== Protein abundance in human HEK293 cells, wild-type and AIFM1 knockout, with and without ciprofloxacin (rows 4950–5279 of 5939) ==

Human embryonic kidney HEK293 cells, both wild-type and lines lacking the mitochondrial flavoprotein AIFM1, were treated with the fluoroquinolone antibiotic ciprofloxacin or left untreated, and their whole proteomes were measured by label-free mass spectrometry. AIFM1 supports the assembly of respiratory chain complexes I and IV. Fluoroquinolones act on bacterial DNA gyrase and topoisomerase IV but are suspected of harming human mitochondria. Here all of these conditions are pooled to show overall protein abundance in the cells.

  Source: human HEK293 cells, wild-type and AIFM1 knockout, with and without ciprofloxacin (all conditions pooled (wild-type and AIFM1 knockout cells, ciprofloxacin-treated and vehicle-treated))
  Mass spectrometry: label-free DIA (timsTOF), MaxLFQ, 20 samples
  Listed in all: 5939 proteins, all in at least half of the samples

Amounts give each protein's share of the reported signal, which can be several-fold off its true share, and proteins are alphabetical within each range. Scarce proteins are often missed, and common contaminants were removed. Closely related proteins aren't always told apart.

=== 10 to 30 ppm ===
ABHD17B (Alpha/beta hydrolase domain-containing protein 17B); ABT1 (Activator of basal transcription 1); ACAD10 (Acyl-CoA dehydrogenase family member 10); ACP2 (Lysosomal acid phosphatase); ACSF2 (Medium-chain acyl-CoA ligase ACSF2, mitochondrial); AHCTF1 (Protein ELYS); AKAP10 (A-kinase anchor protein 10, mitochondrial); ALDH1L1 (Cytosolic 10-formyltetrahydrofolate dehydrogenase); AMOTL2 (Angiomotin-like protein 2); ANAPC16 (Anaphase-promoting complex subunit 16); ANAPC2 (Anaphase-promoting complex subunit 2); ANO6 (Anoctamin-6); ANTXR1 (Anthrax toxin receptor 1); APOL2 (Apolipoprotein L2); APOO (MICOS complex subunit MIC26); APTX (Aprataxin); ARHGAP12 (Rho GTPase-activating protein 12); ARL15 (ADP-ribosylation factor-like protein 15); ARMC9 (LisH domain-containing protein ARMC9); ARPC5L (Actin-related protein 2/3 complex subunit 5-like protein); ARVCF (Splicing regulator ARVCF); ASB15 (Ankyrin repeat and SOCS box protein 15); ASL (Argininosuccinate lyase); ASXL2 (Putative Polycomb group protein ASXL2); ATAD1 (Outer mitochondrial transmembrane helix translocase); ATL1 (Atlastin-1).
ATP6V1G1 (V-type proton ATPase subunit G 1); ATPAF2 (ATP synthase mitochondrial F1 complex assembly factor 2); ATRIP (ATR-interacting protein); B4GALT1 (Beta-1,4-galactosyltransferase 1); BACH1 (Transcription regulator protein BACH1); BANF1 (Barrier-to-autointegration factor); BCKDHB (2-oxoisovalerate dehydrogenase subunit beta, mitochondrial); BECN1 (Beclin-1); BET1 (BET1 homolog); BLOC1S2 (Biogenesis of lysosome-related organelles complex 1 subunit 2); BLTP1 (Bridge-like lipid transfer protein family member 1); BPNT2 (Golgi-resident adenosine 3',5'-bisphosphate 3'-phosphatase); BRCA1 (Breast cancer type 1 susceptibility protein); BRCA2 (Breast cancer type 2 susceptibility protein); BROX (BRO1 domain-containing protein BROX); BRSK2 (Serine/threonine-protein kinase BRSK2); C11orf98 (Uncharacterized protein C11orf98); C16orf87 (UPF0547 protein C16orf87); C5orf34 (Uncharacterized protein C5orf34); C7orf25 (UPF0415 protein C7orf25); C8orf33 (UPF0488 protein C8orf33); C8orf82 (UPF0598 protein C8orf82); CABIN1 (Calcineurin-binding protein cabin-1); CALCOCO2 (Calcium-binding and coiled-coil domain-containing protein 2); CBLB (E3 ubiquitin-protein ligase CBL-B); CBX8 (Chromobox protein homolog 8).
CCDC138 (Coiled-coil domain-containing protein 138); CCDC18 (Coiled-coil domain-containing protein 18); CCDC51 (Mitochondrial potassium channel); CCDC8 (Coiled-coil domain-containing protein 8); CDK7 (Cyclin-dependent kinase 7); CDV3 (Protein CDV3 homolog); CELSR2 (Cadherin EGF LAG seven-pass G-type receptor 2); CEP112 (Centrosomal protein of 112 kDa); CEP131 (Centrosomal protein of 131 kDa); CFAP410 (Cilia- and flagella-associated protein 410); CHD2 (Chromodomain-helicase-DNA-binding protein 2); CHMP4B (Charged multivesicular body protein 4b); CHPF (Chondroitin sulfate synthase 2); CHST14 (Carbohydrate sulfotransferase 14); CHSY1 (Chondroitin sulfate synthase 1); CLYBL (Citramalyl-CoA lyase, mitochondrial); COMMD9 (COMM domain-containing protein 9); CPNE8 (Copine-8); CRTC2 (CREB-regulated transcription coactivator 2); CTTNBP2 (Cortactin-binding protein 2); CYRIB (CYFIP-related Rac1 interactor B); DCAF4 (DDB1- and CUL4-associated factor 4); DCLK1 (Serine/threonine-protein kinase DCLK1); DCUN1D1 (DCN1-like protein 1); DDX51 (ATP-dependent RNA helicase DDX51); DENND10 (DENN domain-containing protein 10).
DOCK5 (Dedicator of cytokinesis protein 5); DZIP3 (E3 ubiquitin-protein ligase DZIP3); E2F5 (Transcription factor E2F5); EBF3/EBF2/EBF1 (Transcription factor COE3); EEF1AKMT2 (EEF1A lysine methyltransferase 2); EFR3A (Protein EFR3 homolog A); EFR3B (Protein EFR3 homolog B); ELAVL2 (ELAV-like protein 2); ELF1 (ETS-related transcription factor Elf-1); ELP4 (Elongator complex protein 4); EMC2 (ER membrane protein complex subunit 2); EPG5 (Ectopic P granules protein 5 homolog); EPHA4 (Ephrin type-A receptor 4); EPHB4 (Ephrin type-B receptor 4); EPS8 (Epidermal growth factor receptor kinase substrate 8); ERCC1 (DNA excision repair protein ERCC-1); F8A1 (40-kDa huntingtin-associated protein); FAM118B (Protein FAM118B); FAM200C (Protein FAM200C); FAM241A (Uncharacterized protein FAM241A); FANCL (E3 ubiquitin-protein ligase FANCL); FBXL18 (F-box/LRR-repeat protein 18); FECH (Ferrochelatase, mitochondrial); FGD1 (FYVE, RhoGEF and PH domain-containing protein 1); FGFR3 (Fibroblast growth factor receptor 3); FOXF2 (Forkhead box protein F2).
FOXP1 (Forkhead box protein P1); GAREM1 (GRB2-associated and regulator of MAPK protein 1); GATC (Glutamyl-tRNA(Gln) amidotransferase subunit C, mitochondrial); GDPD1 (Lysophospholipase D GDPD1); GFOD2 (Glucose-fructose oxidoreductase domain-containing protein 2); GLB1L2 (Beta-galactosidase-1-like protein 2); GOLPH3 (Golgi phosphoprotein 3); GPRIN1 (G protein-regulated inducer of neurite outgrowth 1); GULP1 (PTB domain-containing engulfment adapter protein 1); HDDC2 (5'-deoxynucleotidase HDDC2); HSPA12B (Heat shock 70 kDa protein 12B); HTRA1 (Serine protease HTRA1); IBTK (Inhibitor of Bruton tyrosine kinase); IFRD1 (Interferon-related developmental regulator 1); INO80 (Chromatin-remodeling ATPase INO80); INO80E (INO80 complex subunit E); ITPKC (Inositol-trisphosphate 3-kinase C); ITPR3 (Inositol 1,4,5-trisphosphate-gated calcium channel ITPR3); JPT2 (Jupiter microtubule associated homolog 2); KAT7 (Histone acetyltransferase KAT7); KDM1B (Lysine-specific histone demethylase 2); KIAA0319L (Dyslexia-associated protein KIAA0319-like protein); KIF17 (Kinesin-like protein KIF17); LDB1 (LIM domain-binding protein 1); LETM1 (Mitochondrial proton/calcium exchanger protein); LLGL2 (LLGL scribble cell polarity complex component 2).
LMCD1 (LIM and cysteine-rich domains protein 1); LMTK2 (Serine/threonine-protein kinase LMTK2); LPCAT4 (Lysophospholipid acyltransferase LPCAT4); LPIN1 (Phosphatidate phosphatase LPIN1); LPP (Lipoma-preferred partner); LRP2 (Low-density lipoprotein receptor-related protein 2); LRP4 (Low-density lipoprotein receptor-related protein 4); LRRC8A (Volume-regulated anion channel subunit LRRC8A); LRSAM1 (E3 ubiquitin-protein ligase LRSAM1); LSM4 (U6 snRNA-associated Sm-like protein LSm4); LYN (Tyrosine-protein kinase Lyn); LYPLA2 (Acyl-protein thioesterase 2); M6PR (Cation-dependent mannose-6-phosphate receptor); MAGI3 (Membrane-associated guanylate kinase, WW and PDZ domain-containing protein 3); MAN1A1 (Mannosyl-oligosaccharide 1,2-alpha-mannosidase IA); MAN2C1 (Alpha-mannosidase 2C1); MAP3K3 (Mitogen-activated protein kinase kinase kinase 3); MARF1 (Meiosis regulator and mRNA stability factor 1); MAST3 (Microtubule-associated serine/threonine-protein kinase 3); MBNL1 (Muscleblind-like protein 1); MCM10 (Protein MCM10 homolog); MCM8 (DNA helicase MCM8); MED19 (Mediator of RNA polymerase II transcription subunit 19); MEIS1 (Homeobox protein Meis1); MET (Hepatocyte growth factor receptor); METTL15 (12S rRNA N(4)-cytidine methyltransferase METTL15).
MICAL1 ([F-actin]-monooxygenase MICAL1); MICALL1 (MICAL-like protein 1); MKNK1 (MAP kinase-interacting serine/threonine-protein kinase 1); MLLT3 (Protein AF-9); MRPL1 (Large ribosomal subunit protein uL1m); MRPS23 (Small ribosomal subunit protein mS23); MT-ND1 (NADH-ubiquinone oxidoreductase chain 1); MT-ND2 (NADH-ubiquinone oxidoreductase chain 2); MT-ND5 (NADH-ubiquinone oxidoreductase chain 5); MTFR1 (Mitochondrial fission regulator 1); MYO19 (Unconventional myosin-XIX); MYSM1 (Deubiquitinase MYSM1); NCOA3 (Nuclear receptor coactivator 3); NCOR2 (Nuclear receptor corepressor 2); NCR3LG1 (Natural cytotoxicity triggering receptor 3 ligand 1); NDUFA8 (NADH dehydrogenase [ubiquinone] 1 alpha subcomplex subunit 8); NDUFAF5 (Arginine-hydroxylase NDUFAF5, mitochondrial); NDUFB1 (NADH dehydrogenase [ubiquinone] 1 beta subcomplex subunit 1); NELFB (Negative elongation factor B); NETO2 (Neuropilin and tolloid-like protein 2); NOCT (Nocturnin); NOVA1 (RNA-binding protein Nova-1); NRXN3 (Neurexin-3-beta); NUP50 (Nuclear pore complex protein Nup50); NUS1 (Dehydrodolichyl diphosphate synthase complex subunit NUS1); NVL (Nuclear valosin-containing protein-like).
NYNRIN (Protein NYNRIN); OGG1 (N-glycosylase/DNA lyase); OPTN (Optineurin); ORC4 (Origin recognition complex subunit 4); OSTC (Oligosaccharyltransferase complex subunit OSTC); OXNAD1 (Oxidoreductase NAD-binding domain-containing protein 1); OXSM (3-oxoacyl-[acyl-carrier-protein] synthase, mitochondrial); PBX1 (Pre-B-cell leukemia transcription factor 1); PCDH9 (Protocadherin-9); PDCD5 (Programmed cell death protein 5); PDE3B (cGMP-inhibited 3',5'-cyclic phosphodiesterase 3B); PDPK1 (3-phosphoinositide-dependent protein kinase 1); PEA15 (Astrocytic phosphoprotein PEA-15); PEX13 (Peroxisomal membrane protein PEX13); PEX2 (Peroxisome biogenesis factor 2); PHC2 (Polyhomeotic-like protein 2); PHRF1 (PHD and RING finger domain-containing protein 1); PIAS2 (E3 SUMO-protein ligase PIAS2); PIGN (GPI ethanolamine phosphate transferase 1); PIN4 (Peptidyl-prolyl cis-trans isomerase NIMA-interacting 4); PLBD2 (Putative phospholipase B-like 2); POLDIP3 (Polymerase delta-interacting protein 3); POLR1F (DNA-directed RNA polymerase I subunit RPA43); PPP1R12C (Protein phosphatase 1 regulatory subunit 12C); PPP2R5E (Serine/threonine-protein phosphatase 2A 56 kDa regulatory subunit epsilon isoform); PRKRA (Interferon-inducible double-stranded RNA-dependent protein kinase activator A).
PSMG4 (Proteasome assembly chaperone 4); PTEN (Phosphatidylinositol 3,4,5-trisphosphate 3-phosphatase and dual-specificity protein phosphatase PTEN); PTPN3 (Tyrosine-protein phosphatase non-receptor type 3); PTPRU (Receptor-type tyrosine-protein phosphatase U); PTS (6-pyruvoyl tetrahydrobiopterin synthase); RAB30 (Ras-related protein Rab-30); RABEPK (Rab9 effector protein with kelch motifs); RAD51 (DNA repair protein RAD51 homolog 1); RALGPS2 (Ras-specific guanine nucleotide-releasing factor RalGPS2); RAP1GDS1 (Rap1 GTPase-GDP dissociation stimulator 1); RAPGEF1 (Rap guanine nucleotide exchange factor 1); RAPGEF2 (Rap guanine nucleotide exchange factor 2); RAPH1 (Ras-associated and pleckstrin homology domains-containing protein 1); RASA2 (Ras GTPase-activating protein 2); RBM15B (Putative RNA-binding protein 15B); RBM20 (RNA-binding protein 20); REEP6 (Receptor expression-enhancing protein 6); REXO1 (RNA exonuclease 1 homolog); RGP1 (RAB6A-GEF complex partner protein 2); RIC8B (Chaperone Ric-8B); RIDA (2-iminobutanoate/2-iminopropanoate deaminase); RNF141 (RING finger protein 141); RNF170 (E3 ubiquitin-protein ligase RNF170); RPF1 (Ribosome production factor 1); RPF2 (Ribosome production factor 2 homolog); RPL22L1 (Ribosomal protein eL22-like).
RPL30 (Large ribosomal subunit protein eL30); RPRD1B (Regulation of nuclear pre-mRNA domain-containing protein 1B); RSAD1 (Radical S-adenosyl methionine domain-containing protein 1, mitochondrial); RTEL1 (Regulator of telomere elongation helicase 1); S100A10 (Protein S100-A10); S100A11 (Protein S100-A11); SCLT1 (Sodium channel and clathrin linker 1); SGSH (N-sulphoglucosamine sulphohydrolase); SHC1 (SHC-transforming protein 1); SIK2 (Serine/threonine-protein kinase SIK2); SIRT3 (NAD-dependent protein deacetylase sirtuin-3, mitochondrial); SLC12A7 (Solute carrier family 12 member 7); SLC17A5 (Sialin); SLC25A32 (Solute carrier family 25 member 32); SLC27A2 (Long-chain fatty acid transport protein 2); SLC35E1 (Solute carrier family 35 member E1); SLC39A7 (Zinc transporter SLC39A7); SLC5A3 (Sodium/myo-inositol cotransporter); SLC6A15 (Sodium-dependent neutral amino acid transporter B(0)AT2); SMARCC2 (SWI/SNF complex subunit SMARCC2); SMIM12 (Small integral membrane protein 12); SNIP1 (Smad nuclear-interacting protein 1); SNRPB2 (U2 small nuclear ribonucleoprotein B''); SNX30 (Sorting nexin-30); SORL1 (Sortilin-related receptor); SPATS2 (Spermatogenesis-associated serine-rich protein 2).
SPIRE1 (Protein spire homolog 1); SPR (Sepiapterin reductase); SPTBN2 (Spectrin beta chain, non-erythrocytic 2); SRP14 (Signal recognition particle 14 kDa protein); SRXN1 (Sulfiredoxin-1); STAG1 (Cohesin subunit SA-1); STIL (SCL-interrupting locus protein); STK25 (Serine/threonine-protein kinase 25); STK33 (Serine/threonine-protein kinase 33); STX6 (Syntaxin-6); SUGCT (Succinyl-CoA:glutarate CoA-transferase); SUMF1 (Formylglycine-generating enzyme); SUPT20H (Transcription factor SPT20 homolog); SZT2 (KICSTOR complex protein SZT2); TAP2 (Antigen peptide transporter 2); TASOR (Protein TASOR); TBC1D13 (TBC1 domain family member 13); TECPR1 (Tectonin beta-propeller repeat-containing protein 1); TENT4B (Terminal nucleotidyltransferase 4B); TMA16 (Translation machinery-associated protein 16); TMEM192 (Transmembrane protein 192); TMEM205 (Transmembrane protein 205); TMEM214 (Transmembrane protein 214); TMEM68 (DGAT1/2-independent enzyme synthesizing storage lipids); TMT1A (Thiol S-methyltransferase TMT1A); TMUB2 (Transmembrane and ubiquitin-like domain-containing protein 2).
TNPO2 (Transportin-2); TNRC18 (Trinucleotide repeat-containing gene 18 protein); TOM1L2 (TOM1-like protein 2); TOMM70 (Mitochondrial import receptor subunit TOM70); TOR1B (Torsin-1B); TPD52 (Tumor protein D52); TRAF7 (E3 ubiquitin-protein ligase TRAF7); TRIM68 (E3 ubiquitin-protein ligase TRIM68); TRMT2B (tRNA (uracil-5-)-methyltransferase homolog B); TTC13 (Tetratricopeptide repeat protein 13); TTC17 (Tetratricopeptide repeat protein 17); TUBA1B/TUBA1A (Tubulin alpha-1B chain); TULP3 (Tubby-related protein 3); TXNL4B (Thioredoxin-like protein 4B); UBE3D (E3 ubiquitin-protein ligase E3D); UIMC1 (BRCA1-A complex subunit RAP80); URB2 (Unhealthy ribosome biogenesis protein 2 homolog); USP25 (Ubiquitin carboxyl-terminal hydrolase 25); USP40 (Ubiquitin carboxyl-terminal hydrolase 40); VAPA (Vesicle-associated membrane protein-associated protein A); VPS41 (Vacuolar protein sorting-associated protein 41 homolog); VRK3 (Serine/threonine-protein kinase VRK3); WAC (WW domain-containing adapter protein with coiled-coil); WASF3 (Actin-binding protein WASF3); WDFY2 (WD repeat and FYVE domain-containing protein 2); WDR19 (WD repeat-containing protein 19).
WDR35 (WD repeat-containing protein 35); WEE1 (Wee1-like protein kinase); YIPF1 (Protein YIPF1); ZBTB24 (Zinc finger and BTB domain-containing protein 24); ZC3H7A (Zinc finger CCCH domain-containing protein 7A); ZDHHC6 (Palmitoyltransferase ZDHHC6); ZFAND6 (AN1-type zinc finger protein 6); ZFP36L2 (mRNA decay activator protein ZFP36L2); ZKSCAN8 (Zinc finger protein with KRAB and SCAN domains 8); ZMYND8 (MYND-type zinc finger-containing chromatin reader ZMYND8); ZNF148 (Zinc finger protein 148); ZNF217 (Zinc finger protein 217); ZNF428 (Zinc finger protein 428); ZNF516 (Zinc finger protein 516); ZNF639 (Zinc finger protein 639); ZNF644 (Zinc finger protein 644); ZNF746 (Zinc finger protein 746); ZNFX1 (NFX1-type zinc finger-containing protein 1).